Title: A0A0D9QUP1 (UBIQUITIN_CONJUGAT_2 domain-containing protein), Chlorocebus sabaeus

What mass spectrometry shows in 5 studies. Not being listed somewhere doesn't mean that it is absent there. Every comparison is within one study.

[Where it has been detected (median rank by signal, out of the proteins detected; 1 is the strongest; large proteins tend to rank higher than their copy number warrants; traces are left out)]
COS-7 cells [#450 of 7900 (1 study)]
Vero E6 cells (Chlorocebus sabaeus with Severe acute respiratory syndrome coronavirus 2) [#690 of 4300 (4 studies, 500 to 890)]
Vero E6 cells [#900 of 5100 (2 studies, 800 to 1000)]